**Arabidopsis thaliana PLA1 (Phospholipase A I) [F4HX15]**

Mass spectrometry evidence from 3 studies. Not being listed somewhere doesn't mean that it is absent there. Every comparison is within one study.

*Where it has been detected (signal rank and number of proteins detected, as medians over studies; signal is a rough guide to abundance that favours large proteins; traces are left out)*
  seedling — #3600 of 6100 (1 study)

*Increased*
  seeds of Arabidopsis thaliana accession Col-0; imbibed (48 h) vs freshly harvested seeds, polysomal fraction: 3.5x (n=3)

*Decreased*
  Arabidopsis thaliana Col-0 plants; nitrogen starvation vs control with nitrogen: 5x (n=4)
  Arabidopsis thaliana plants; nitrogen starvation vs control with nitrogen, in atg5 knockout: 5.6x (n=4)
  Arabidopsis thaliana plants; nitrogen starvation vs control with nitrogen, in atg7 knockout: 5x (n=4)
  Arabidopsis thaliana plants; nitrogen starvation vs control with nitrogen, in atg8 nine-gene mutant: 2.1x (n=4)